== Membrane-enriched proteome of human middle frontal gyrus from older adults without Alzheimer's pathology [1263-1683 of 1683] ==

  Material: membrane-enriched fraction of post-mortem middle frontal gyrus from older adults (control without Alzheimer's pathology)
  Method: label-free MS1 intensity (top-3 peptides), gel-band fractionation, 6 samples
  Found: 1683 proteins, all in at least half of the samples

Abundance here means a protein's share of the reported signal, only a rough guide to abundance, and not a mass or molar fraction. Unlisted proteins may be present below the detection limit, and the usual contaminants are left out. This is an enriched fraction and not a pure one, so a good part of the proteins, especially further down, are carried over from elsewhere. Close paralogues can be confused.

STIP1 (Stress-induced-phosphoprotein 1): 59 ppm; LAMTOR1 (Ragulator complex protein LAMTOR1): 59 ppm; MPP2 (MAGUK p55 subfamily member 2): 58 ppm; G3BP2 (Ras GTPase-activating protein-binding protein 2): 58 ppm; SYNGR2 (Synaptogyrin-2): 58 ppm; RPL11 (Large ribosomal subunit protein uL5): 58 ppm; HNRNPA0 (Heterogeneous nuclear ribonucleoprotein A0): 58 ppm; ARMC10 (Armadillo repeat-containing protein 10): 58 ppm; ABCB7 (Iron-sulfur clusters transporter ABCB7, mitochondrial): 58 ppm; CCT6B (T-complex protein 1 subunit zeta-2): 58 ppm; UBXN6 (UBX domain-containing protein 6): 58 ppm; TPP1 (Tripeptidyl-peptidase 1): 57 ppm; STAG2 (Cohesin subunit SA-2): 57 ppm; DIRAS2 (GTP-binding protein Di-Ras2): 57 ppm; RPL23A (Large ribosomal subunit protein uL23): 57 ppm; CXADR (Coxsackievirus and adenovirus receptor): 57 ppm; LGALS3BP (Galectin-3-binding protein): 57 ppm; MAP4K4 (Mitogen-activated protein kinase kinase kinase kinase 4): 56 ppm; SRSF3 (Serine/arginine-rich splicing factor 3): 56 ppm; AP2S1 (AP-2 complex subunit sigma): 56 ppm; RPS19 (Small ribosomal subunit protein eS19): 56 ppm; PIP5K1C (Phosphatidylinositol 4-phosphate 5-kinase type-1 gamma): 56 ppm; XPO7 (Exportin-7): 56 ppm; SLC7A5 (Large neutral amino acids transporter small subunit 1): 56 ppm; PREP (Prolyl endopeptidase): 56 ppm; XRN2 (5'-3' exoribonuclease 2): 56 ppm; SLC25A46 (Mitochondrial outer membrane protein SLC25A46): 55 ppm; TAGLN2 (Transgelin-2): 55 ppm.
VTI1B (Vesicle transport through interaction with t-SNAREs homolog 1B): 55 ppm; EFR3B (Protein EFR3 homolog B): 55 ppm; HSD17B4 (Peroxisomal multifunctional enzyme type 2): 55 ppm; ATP6V1F (V-type proton ATPase subunit F): 55 ppm; CNRIP1 (CB1 cannabinoid receptor-interacting protein 1): 55 ppm; BDH1 (D-beta-hydroxybutyrate dehydrogenase, mitochondrial): 54 ppm; ACACA (Acetyl-CoA carboxylase 1): 54 ppm; FARSA (Phenylalanine--tRNA ligase alpha subunit): 54 ppm; NLGN2 (Neuroligin-2): 54 ppm; ME3 (NADP-dependent malic enzyme, mitochondrial): 53 ppm; PPFIA3 (Liprin-alpha-3): 53 ppm; NP_065791.1 (ankyrin repeat and FYVE domain-containing protein 1 isoform 2): 53 ppm; PCCA (Propionyl-CoA carboxylase alpha chain, mitochondrial): 53 ppm; MAT2B (Methionine adenosyltransferase 2 subunit beta): 53 ppm; PAK3 (Serine/threonine-protein kinase PAK 3): 53 ppm; NDRG2 (Protein NDRG2): 53 ppm; RBBP7 (Histone-binding protein RBBP7): 53 ppm; RPL35 (Large ribosomal subunit protein uL29): 53 ppm; DLGAP1 (Disks large-associated protein 1): 53 ppm; HSPA4L (Heat shock 70 kDa protein 4L): 53 ppm; DYNLL2 (Dynein light chain 2, cytoplasmic): 53 ppm; FXYD1 (Phospholemman): 53 ppm; USP9X (Ubiquitin carboxyl-terminal hydrolase 9X): 53 ppm; RRAS (Ras-related protein R-Ras): 52 ppm; ECH1 (Delta(3,5)-Delta(2,4)-dienoyl-CoA isomerase, mitochondrial): 52 ppm; HDHD5 (Haloacid dehalogenase-like hydrolase domain-containing 5): 52 ppm; F3 (Tissue factor): 52 ppm; TMEM126A (Transmembrane protein 126A): 52 ppm.
UPF1 (Regulator of nonsense transcripts 1): 52 ppm; EIF5 (Eukaryotic translation initiation factor 5): 52 ppm; DAD1 (Dolichyl-diphosphooligosaccharide--protein glycosyltransferase subunit DAD1): 52 ppm; RPLP1 (Large ribosomal subunit protein P1): 52 ppm; ERO1A (ERO1-like protein alpha): 52 ppm; SDHC (Succinate dehydrogenase cytochrome b560 subunit, mitochondrial): 52 ppm; COX6A1 (Cytochrome c oxidase subunit 6A1, mitochondrial): 52 ppm; GDAP1L1 (Ganglioside-induced differentiation-associated protein 1-like 1): 52 ppm; OPALIN (Opalin): 52 ppm; DNAJA2 (DnaJ homolog subfamily A member 2): 51 ppm; PRKAG1 (5'-AMP-activated protein kinase subunit gamma-1): 51 ppm; RPL27 (Large ribosomal subunit protein eL27): 51 ppm; STXBP5 (Syntaxin-binding protein 5): 51 ppm; AP1G1 (AP-1 complex subunit gamma-1): 51 ppm; IMPA1 (Inositol monophosphatase 1): 51 ppm; OPTN (Optineurin): 51 ppm; TMED4 (Transmembrane emp24 domain-containing protein 4): 50 ppm; SORL1 (Sortilin-related receptor): 50 ppm; LRRC57 (Leucine-rich repeat-containing protein 57): 50 ppm; DAG1 (Dystroglycan 1): 50 ppm; IARS1 (Isoleucine--tRNA ligase, cytoplasmic): 50 ppm; SNCG (Gamma-synuclein): 50 ppm; APBB1 (Amyloid beta precursor protein binding family B member 1): 50 ppm; NAPG (Gamma-soluble NSF attachment protein): 50 ppm; GSTK1 (Glutathione S-transferase kappa 1): 50 ppm; ANXA4 (Annexin A4): 50 ppm; SFPQ (Splicing factor, proline- and glutamine-rich): 50 ppm; GAK (Cyclin-G-associated kinase): 50 ppm.
FBXO41 (F-box only protein 41): 50 ppm; USP7 (Ubiquitin carboxyl-terminal hydrolase 7): 50 ppm; GRIA4 (Glutamate receptor 4): 50 ppm; KCNA2 (Potassium voltage-gated channel subfamily A member 2): 49 ppm; SARS1 (Serine--tRNA ligase, cytoplasmic): 49 ppm; PTPN9 (Tyrosine-protein phosphatase non-receptor type 9): 49 ppm; AGAP3 (Arf-GAP with GTPase, ANK repeat and PH domain-containing protein 3): 49 ppm; PPM1L (Protein phosphatase 1L): 49 ppm; BLMH (Bleomycin hydrolase): 49 ppm; ITFG1 (T-cell immunomodulatory protein): 49 ppm; ILF2 (Interleukin enhancer-binding factor 2): 49 ppm; DDX1 (ATP-dependent RNA helicase DDX1): 48 ppm; CORO7-PAM16 (CORO7-PAM16 protein): 48 ppm; TXNL1 (Thioredoxin-like protein 1): 48 ppm; PSMD12 (26S proteasome non-ATPase regulatory subunit 12): 48 ppm; ME2 (NAD-dependent malic enzyme, mitochondrial): 48 ppm; RAB23 (Ras-related protein Rab-23): 48 ppm; NCSTN (Nicastrin): 48 ppm; GLG1 (Golgi apparatus protein 1): 47 ppm; YIF1B (Protein YIF1B): 47 ppm; POMGNT2 (Protein O-linked-mannose beta-1,4-N-acetylglucosaminyltransferase 2): 47 ppm; ITGAV (Integrin alpha-V): 46 ppm; DECR1 (2,4-dienoyl-CoA reductase [(3E)-enoyl-CoA-producing], mitochondrial): 46 ppm; ARPC2 (Actin-related protein 2/3 complex subunit 2): 46 ppm; PPP1R7 (Protein phosphatase 1 regulatory subunit 7): 46 ppm; NUDC (Nuclear migration protein nudC): 46 ppm; VPS51 (Vacuolar protein sorting-associated protein 51 homolog): 46 ppm; STK3 (Serine/threonine-protein kinase 3): 46 ppm.
CUL4B (Cullin-4B): 46 ppm; SLC16A1 (Monocarboxylate transporter 1): 46 ppm; SSBP1 (Single-stranded DNA-binding protein, mitochondrial): 46 ppm; GUK1 (Guanylate kinase): 45 ppm; RPS14 (Small ribosomal subunit protein uS11): 45 ppm; PSMD11 (26S proteasome non-ATPase regulatory subunit 11): 45 ppm; OSTF1 (Osteoclast-stimulating factor 1): 45 ppm; LY6H (Lymphocyte antigen 6H): 45 ppm; OGT (UDP-N-acetylglucosamine--peptide N-acetylglucosaminyltransferase 110 kDa subunit): 45 ppm; CNTFR (Ciliary neurotrophic factor receptor subunit alpha): 45 ppm; GK (Glycerol kinase): 45 ppm; HLA-C (HLA class I histocompatibility antigen, C alpha chain): 45 ppm; SNX1 (Sorting nexin-1): 45 ppm; AGFG1 (Arf-GAP domain and FG repeat-containing protein 1): 45 ppm; IQGAP1 (Ras GTPase-activating-like protein IQGAP1): 44 ppm; RBBP4 (Histone-binding protein RBBP4): 44 ppm; EGFR (Epidermal growth factor receptor): 44 ppm; GLO1 (Lactoylglutathione lyase): 44 ppm; EIF4A3 (Eukaryotic initiation factor 4A-III): 44 ppm; GET4 (Golgi to ER traffic protein 4 homolog): 44 ppm; RPL24 (Large ribosomal subunit protein eL24): 44 ppm; GSTM4 (Glutathione S-transferase Mu 4): 44 ppm; CAPZB (F-actin-capping protein subunit beta): 44 ppm; VPS4B (Vacuolar protein sorting-associated protein 4B): 44 ppm; MLF2 (Myeloid leukemia factor 2): 44 ppm; EPHA4 (Ephrin type-A receptor 4): 43 ppm; NTRK3 (NT-3 growth factor receptor): 43 ppm; MLEC (Malectin): 43 ppm.
ENPP4 (Bis(5'-adenosyl)-triphosphatase ENPP4): 43 ppm; SNRNP200 (U5 small nuclear ribonucleoprotein 200 kDa helicase): 43 ppm; SSR1 (Translocon-associated protein subunit alpha): 43 ppm; SV2C (Synaptic vesicle glycoprotein 2C): 43 ppm; ACAD9 (Complex I assembly factor ACAD9, mitochondrial): 43 ppm; SEC31A (Protein transport protein Sec31A): 43 ppm; PACS1 (Phosphofurin acidic cluster sorting protein 1): 43 ppm; PAK2 (Serine/threonine-protein kinase PAK 2): 42 ppm; HNRNPH2 (Heterogeneous nuclear ribonucleoprotein H2): 42 ppm; ETFB (Electron transfer flavoprotein subunit beta): 42 ppm; RAB39B (Ras-related protein Rab-39B): 42 ppm; FN3K (Fructosamine-3-kinase): 42 ppm; PTK2B (Protein-tyrosine kinase 2-beta): 42 ppm; NME3 (Nucleoside diphosphate kinase 3): 42 ppm; FAU (Ubiquitin-like FUBI-ribosomal protein eS30 fusion protein): 42 ppm; AHCYL1 (S-adenosylhomocysteine hydrolase-like protein 1): 42 ppm; AKR7A2 (Aflatoxin B1 aldehyde reductase member 2): 41 ppm; GGT7 (Glutathione hydrolase 7): 41 ppm; MTARC1 (Mitochondrial amidoxime-reducing component 1): 41 ppm; SSR4 (Translocon-associated protein subunit delta): 41 ppm; CDK3 (Cyclin-dependent kinase 3): 41 ppm; EIF5AL1 (Eukaryotic translation initiation factor 5A-1-like): 41 ppm; PPP2R2A (Serine/threonine-protein phosphatase 2A 55 kDa regulatory subunit B alpha isoform): 41 ppm; FGA (Fibrinogen alpha chain): 41 ppm; OXCT2 (Succinyl-CoA:3-ketoacid coenzyme A transferase 2, mitochondrial): 40 ppm; PPP2CA (Serine/threonine-protein phosphatase 2A catalytic subunit alpha isoform): 40 ppm; HIBCH (3-hydroxyisobutyryl-CoA hydrolase, mitochondrial): 40 ppm; KLC1 (Kinesin light chain 1): 40 ppm.
ARFGEF2 (Brefeldin A-inhibited guanine nucleotide-exchange protein 2): 40 ppm; MTX1 (Metaxin-1): 40 ppm; RTCA (RNA 3'-terminal phosphate cyclase): 40 ppm; CAPN5 (Calpain-5): 40 ppm; AUH (Methylglutaconyl-CoA hydratase, mitochondrial): 40 ppm; KIF1A (Kinesin-like protein KIF1A): 40 ppm; PPP1CA (Serine/threonine-protein phosphatase PP1-alpha catalytic subunit): 39 ppm; BDH2 (Dehydrogenase/reductase SDR family member 6): 39 ppm; COASY (Bifunctional coenzyme A synthase): 39 ppm; TXNRD2 (Thioredoxin reductase 2, mitochondrial): 39 ppm; INPP5A (Inositol polyphosphate-5-phosphatase A): 39 ppm; C6orf136 (Uncharacterized protein C6orf136): 39 ppm; PMVK (Phosphomevalonate kinase): 39 ppm; ELOC (Elongin-C): 39 ppm; RPL28 (Large ribosomal subunit protein eL28): 39 ppm; STX6 (Syntaxin-6): 39 ppm; LNPK (Endoplasmic reticulum junction formation protein lunapark): 38 ppm; ETFA (Electron transfer flavoprotein subunit alpha, mitochondrial): 38 ppm; MPDU1 (Mannose-P-dolichol utilization defect 1 protein): 38 ppm; C2CD2L (Phospholipid transfer protein C2CD2L): 38 ppm; HLA-E (HLA class I histocompatibility antigen, alpha chain E): 38 ppm; CA1 (Carbonic anhydrase 1): 38 ppm; RPL17 (Large ribosomal subunit protein uL22): 38 ppm; CMPK1 (UMP-CMP kinase): 38 ppm; HLA-B (HLA class I histocompatibility antigen, B alpha chain): 37 ppm; HNRNPDL (Heterogeneous nuclear ribonucleoprotein D-like): 37 ppm; PDIA6 (Protein disulfide-isomerase A6): 37 ppm; PPME1 (Protein phosphatase methylesterase 1): 37 ppm.
GET3 (ATPase GET3): 37 ppm; HLA-DQA2 (HLA class II histocompatibility antigen, DQ alpha 2 chain): 37 ppm; GNL1 (Guanine nucleotide-binding protein-like 1): 37 ppm; GSTM1 (Glutathione S-transferase Mu 1): 37 ppm; CORO1C (Coronin-1C): 36 ppm; CASKIN1 (Caskin-1): 36 ppm; PSMD1 (26S proteasome non-ATPase regulatory subunit 1): 36 ppm; PGP (Glycerol-3-phosphate phosphatase): 36 ppm; RPS6KA2 (Ribosomal protein S6 kinase alpha-2): 36 ppm; UBAP2L (Ubiquitin-associated protein 2-like): 36 ppm; PLD3 (5'-3' exonuclease PLD3): 36 ppm; M6PR (Cation-dependent mannose-6-phosphate receptor): 36 ppm; RPL6 (Large ribosomal subunit protein eL6): 36 ppm; NSFL1C (NSFL1 cofactor p47): 36 ppm; PALS2 (Protein PALS2): 36 ppm; TJP2 (Tight junction protein 2): 36 ppm; HLA-DRA (HLA class II histocompatibility antigen, DR alpha chain): 35 ppm; PRPF8 (Pre-mRNA-processing-splicing factor 8): 35 ppm; PEX11B (Peroxisomal membrane protein 11B): 35 ppm; FLNC (Filamin-C): 35 ppm; HAPLN4 (Hyaluronan and proteoglycan link protein 4): 35 ppm; C3 (Complement C3): 35 ppm; GLRX5 (Glutaredoxin-related protein 5, mitochondrial): 35 ppm; PDCD6 (Programmed cell death protein 6): 35 ppm; WDR47 (WD repeat-containing protein 47): 35 ppm; DYNLL1 (Dynein light chain 1, cytoplasmic): 35 ppm; PDK3 ([Pyruvate dehydrogenase (acetyl-transferring)] kinase isozyme 3, mitochondrial): 35 ppm; SLC27A1 (Long-chain fatty acid transport protein 1): 34 ppm.
SCN3B (Sodium channel regulatory subunit beta-3): 34 ppm; SNTA1 (Alpha-1-syntrophin): 34 ppm; DDX39A (ATP-dependent RNA helicase DDX39A): 34 ppm; PRODH (Proline dehydrogenase 1, mitochondrial): 34 ppm; HDHD2 (Haloacid dehalogenase-like hydrolase domain-containing protein 2): 33 ppm; GRIA1 (Glutamate receptor 1): 33 ppm; CCNY (Cyclin-Y): 33 ppm; QARS1 (Glutamine--tRNA ligase): 33 ppm; P4HB (Protein disulfide-isomerase): 33 ppm; ACSL4 (Long-chain-fatty-acid--CoA ligase 4): 33 ppm; AGL (glycogen debranching enzyme isoform 2): 33 ppm; NRBP1 (Nuclear receptor-binding protein): 33 ppm; GCN1 (Stalled ribosome sensor GCN1): 33 ppm; CAMKK2 (Calcium/calmodulin-dependent protein kinase kinase 2): 32 ppm; RUSF1 (RUS family member 1): 32 ppm; SUMO2 (Small ubiquitin-related modifier 2): 32 ppm; SDHD (Succinate dehydrogenase [ubiquinone] cytochrome b small subunit, mitochondrial): 32 ppm; SDR39U1 (Epimerase family protein SDR39U1): 32 ppm; TSN (Translin): 32 ppm; ACADS (Short-chain specific acyl-CoA dehydrogenase, mitochondrial): 32 ppm; SLC25A10 (Mitochondrial dicarboxylate carrier): 32 ppm; HSD17B10 (3-hydroxyacyl-CoA dehydrogenase type-2): 32 ppm; NUCB1 (Nucleobindin-1): 32 ppm; MAP6 (Microtubule-associated protein 6): 32 ppm; CUL5 (Cullin-5): 32 ppm; TSFM (Elongation factor Ts, mitochondrial): 32 ppm; PGM2L1 (Glucose 1,6-bisphosphate synthase): 32 ppm; NOMO1 (BOS complex subunit NOMO1): 31 ppm.
NOMO3 (BOS complex subunit NOMO3): 31 ppm; ABHD12 (Lysophosphatidylserine lipase ABHD12): 31 ppm; HNRNPC (Heterogeneous nuclear ribonucleoproteins C1/C2): 31 ppm; PRPSAP2 (Phosphoribosyl pyrophosphate synthase-associated protein 2): 31 ppm; ABCD3 (ATP-binding cassette sub-family D member 3): 31 ppm; FUBP3 (Far upstream element-binding protein 3): 31 ppm; CTNND1 (Catenin delta-1): 31 ppm; THNSL1 (Threonine synthase-like 1): 31 ppm; RMND1 (Required for meiotic nuclear division protein 1 homolog): 31 ppm; ARL1 (ADP-ribosylation factor-like protein 1): 30 ppm; SLC41A3 (Solute carrier family 41 member 3): 30 ppm; SNPH (Syntaphilin): 30 ppm; DYNC1I2 (Cytoplasmic dynein 1 intermediate chain 2): 30 ppm; GABARAPL2 (Gamma-aminobutyric acid receptor-associated protein-like 2): 30 ppm; HDLBP (Vigilin): 30 ppm; TTLL12 (Tubulin--tyrosine ligase-like protein 12): 30 ppm; TRIO (Triple functional domain protein): 30 ppm; HSDL2 (Hydroxysteroid dehydrogenase-like protein 2): 30 ppm; PTPRD (receptor-type tyrosine-protein phosphatase delta isoform 4 precursor): 30 ppm; SLC25A24 (Mitochondrial adenyl nucleotide antiporter SLC25A24): 30 ppm; APEH (Acylamino-acid-releasing enzyme): 30 ppm; NECAB1 (N-terminal EF-hand calcium-binding protein 1): 30 ppm; UQCRH (Cytochrome b-c1 complex subunit 6, mitochondrial): 30 ppm; SURF4 (Surfeit locus protein 4): 29 ppm; CPD (Carboxypeptidase D): 29 ppm; ACSS1 (Acetyl-coenzyme A synthetase 2-like, mitochondrial): 29 ppm; ACAN (Aggrecan core protein): 29 ppm; MGST1 (Microsomal glutathione S-transferase 1): 29 ppm.
COMT (Catechol O-methyltransferase): 29 ppm; STAT3 (Signal transducer and activator of transcription 3): 29 ppm; UNC13A (Protein unc-13 homolog A): 29 ppm; GABRB2 (Gamma-aminobutyric acid receptor subunit beta-2): 29 ppm; HNRNPM (Heterogeneous nuclear ribonucleoprotein M): 29 ppm; TFRC (Transferrin receptor protein 1): 28 ppm; MARCKSL1 (MARCKS-related protein): 28 ppm; USP14 (Ubiquitin carboxyl-terminal hydrolase 14): 28 ppm; TMEM160 (Transmembrane protein 160): 28 ppm; MACF1 (Microtubule-actin cross-linking factor 1, isoforms 1/2/3/4/5): 28 ppm; HNRNPH3 (Heterogeneous nuclear ribonucleoprotein H3): 28 ppm; RCN2 (Reticulocalbin-2): 28 ppm; RCN1 (Reticulocalbin-1): 28 ppm; ITGB2 (Integrin beta-2): 28 ppm; TMEM43 (Transmembrane protein 43): 28 ppm; JAM3 (Junctional adhesion molecule C): 27 ppm; PLS3 (Plastin-3): 27 ppm; PLCL1 (Inactive phospholipase C-like protein 1): 27 ppm; ENTPD2 (Ectonucleoside triphosphate diphosphohydrolase 2): 27 ppm; NIPSNAP2 (Protein NipSnap homolog 2): 27 ppm; CRKL (Crk-like protein): 27 ppm; TMEM245 (Transmembrane protein 245): 27 ppm; GSTT2B (Glutathione S-transferase theta-2B): 27 ppm; APOOL (MICOS complex subunit MIC27): 27 ppm; RARS1 (Arginine--tRNA ligase, cytoplasmic): 27 ppm; IGLL5 (Immunoglobulin lambda-like polypeptide 5): 27 ppm; ATL2 (Atlastin-2): 27 ppm; EPN1 (Epsin-1): 27 ppm.
CORO1B (Coronin-1B): 26 ppm; MCU (Calcium uniporter protein, mitochondrial): 26 ppm; XRCC6 (X-ray repair cross-complementing protein 6): 26 ppm; NDUFA2 (NADH dehydrogenase [ubiquinone] 1 alpha subcomplex subunit 2): 26 ppm; SH3GLB1 (Endophilin-B1): 26 ppm; CLIP2 (CAP-Gly domain-containing linker protein 2): 26 ppm; LAMC1 (Laminin subunit gamma-1): 26 ppm; VPS4A (Vacuolar protein sorting-associated protein 4A): 25 ppm; ARCN1 (Coatomer subunit delta): 25 ppm; AP3M2 (AP-3 complex subunit mu-2): 25 ppm; PPP1CC (Serine/threonine-protein phosphatase PP1-gamma catalytic subunit): 25 ppm; NCLN (BOS complex subunit NCLN): 25 ppm; ILVBL (2-hydroxyacyl-CoA lyase 2): 24 ppm; MTDH (Protein LYRIC): 24 ppm; ACAA1 (3-ketoacyl-CoA thiolase, peroxisomal): 24 ppm; GRM2 (Metabotropic glutamate receptor 2): 24 ppm; CAMK4 (Calcium/calmodulin-dependent protein kinase type IV): 24 ppm; KCTD12 (BTB/POZ domain-containing protein KCTD12): 24 ppm; SNX12 (Sorting nexin-12): 24 ppm; BRI3BP (BRI3-binding protein): 24 ppm; GRPEL1 (GrpE protein homolog 1, mitochondrial): 24 ppm; RIC8A (Chaperone Ric-8A): 24 ppm; KLC2 (Kinesin light chain 2): 24 ppm; PA2G4 (Proliferation-associated protein 2G4): 24 ppm; GARS1 (Glycine--tRNA ligase): 24 ppm; DDX3X (ATP-dependent RNA helicase DDX3X): 24 ppm; AP3B2 (AP-3 complex subunit beta-2): 23 ppm; GSTT1 (Glutathione S-transferase theta-1): 23 ppm.
INF2 (Inverted formin-2): 23 ppm; RAD23B (UV excision repair protein RAD23 homolog B isoform 2): 23 ppm; ITGA2 (Integrin alpha-2): 23 ppm; NDUFAF3 (NADH dehydrogenase [ubiquinone] 1 alpha subcomplex assembly factor 3): 23 ppm; ENOPH1 (Enolase-phosphatase E1): 23 ppm; TMOD2 (Tropomodulin-2): 22 ppm; ORM1 (Alpha-1-acid glycoprotein 1): 22 ppm; PRKRA (Interferon-inducible double-stranded RNA-dependent protein kinase activator A): 22 ppm; ISOC2 (Isochorismatase domain-containing protein 2): 22 ppm; EXOG (Nuclease EXOG, mitochondrial): 22 ppm; MEST (Mesoderm-specific transcript homolog protein): 22 ppm; RPS10 (Small ribosomal subunit protein eS10): 22 ppm; ACOT2 (Acyl-coenzyme A thioesterase 2, mitochondrial): 21 ppm; HGS (Hepatocyte growth factor-regulated tyrosine kinase substrate): 21 ppm; TMED5 (Transmembrane emp24 domain-containing protein 5): 21 ppm; GLOD4 (Glyoxalase domain-containing protein 4): 21 ppm; SND1 (Staphylococcal nuclease domain-containing protein 1): 21 ppm; PNPLA6 (Patatin-like phospholipase domain-containing protein 6): 21 ppm; NUBPL (Iron-sulfur cluster transfer protein NUBPL): 21 ppm; CUL3 (Cullin-3): 20 ppm; DLG2 (Disks large homolog 2): 20 ppm; SNX27 (Sorting nexin-27): 20 ppm; NUDT4 (Diphosphoinositol polyphosphate phosphohydrolase 2): 20 ppm; ABHD10 (Palmitoyl-protein thioesterase ABHD10, mitochondrial): 20 ppm; FAF2 (FAS-associated factor 2): 20 ppm; LRRC47 (Leucine-rich repeat-containing protein 47): 20 ppm; SEL1L (Protein sel-1 homolog 1): 20 ppm; NAGK (N-acetyl-D-glucosamine kinase): 20 ppm.
SNX4 (Sorting nexin-4): 20 ppm; SIRT5 (NAD-dependent protein deacylase sirtuin-5, mitochondrial): 20 ppm; PSMD2 (26S proteasome non-ATPase regulatory subunit 2): 19 ppm; IGSF1 (Immunoglobulin superfamily member 1): 19 ppm; VPS29 (Vacuolar protein sorting-associated protein 29): 19 ppm; PI16 (Peptidase inhibitor 16): 19 ppm; ITGAM (Integrin alpha-M): 19 ppm; PEX14 (Peroxisomal membrane protein PEX14): 18 ppm; NDRG4 (Protein NDRG4): 18 ppm; DSP (Desmoplakin): 18 ppm; KLC4 (Kinesin light chain 4): 18 ppm; BLVRA (Biliverdin reductase A): 18 ppm; ITPR1 (Inositol 1,4,5-trisphosphate-gated calcium channel ITPR1): 18 ppm; KCNAB2 (Voltage-gated potassium channel subunit beta-2): 18 ppm; MON2 (Protein MON2 homolog): 18 ppm; GYG1 (Glycogenin-1): 18 ppm; PRKAR1A (cAMP-dependent protein kinase type I-alpha regulatory subunit): 17 ppm; GCLC (Glutamate--cysteine ligase catalytic subunit): 17 ppm; PRKCE (Protein kinase C epsilon type): 17 ppm; CLDND1 (Claudin domain-containing protein 1): 17 ppm; DNPH1 (5-hydroxymethyl-dUMP N-hydrolase): 17 ppm; EMD (Emerin): 17 ppm; YARS2 (Tyrosine--tRNA ligase, mitochondrial): 16 ppm; ITSN1 (Intersectin-1): 16 ppm; TOM1L2 (TOM1-like protein 2): 16 ppm; RIDA (2-iminobutanoate/2-iminopropanoate deaminase): 16 ppm; UGGT1 (UDP-glucose:glycoprotein glucosyltransferase 1): 16 ppm; CELF2 (CUGBP Elav-like family member 2): 15 ppm.
LYPLAL1 (Lysophospholipase-like protein 1): 15 ppm; VWF (von Willebrand factor): 15 ppm; PSMD7 (26S proteasome non-ATPase regulatory subunit 7): 15 ppm; DBNL (Drebrin-like protein): 15 ppm; MT-ND2 (NADH-ubiquinone oxidoreductase chain 2): 15 ppm; DBI (Acyl-CoA-binding protein): 15 ppm; RPS15 (Small ribosomal subunit protein uS19): 14 ppm; GOLM2 (Protein GOLM2): 14 ppm; SEC14L2 (SEC14-like protein 2): 14 ppm; TPBG (Trophoblast glycoprotein): 13 ppm; NFS1 (Cysteine desulfurase): 13 ppm; CELF4 (CUGBP Elav-like family member 4): 13 ppm; SPTA1 (Spectrin alpha chain, erythrocytic 1): 12 ppm; VWA8 (von Willebrand factor A domain-containing protein 8): 12 ppm; CPT2 (Carnitine O-palmitoyltransferase 2, mitochondrial): 12 ppm; TMEM38A (Trimeric intracellular cation channel type A): 12 ppm; HINT2 (Adenosine 5'-monophosphoramidase HINT2): 12 ppm; ANO6 (anoctamin-6 isoform c): 11 ppm; CD163 (Scavenger receptor cysteine-rich type 1 protein M130): 11 ppm; NGEF (Ephexin-1): 11 ppm; TRIM28 (Transcription intermediary factor 1-beta): 11 ppm; LASP1 (LIM and SH3 domain protein 1): 10 ppm; MGLL (Monoglyceride lipase): 10 ppm; PPOX (Protoporphyrinogen oxidase): 10 ppm; SYNE1 (Nesprin-1): 9 ppm; LGALS7 (Galectin-7): 8.5 ppm; XP_003403495.1 (macrophage mannose receptor 1-like): 7.4 ppm; MRC1 (Macrophage mannose receptor 1): 7.4 ppm.
RPS17 (Small ribosomal subunit protein eS17): 6.7 ppm.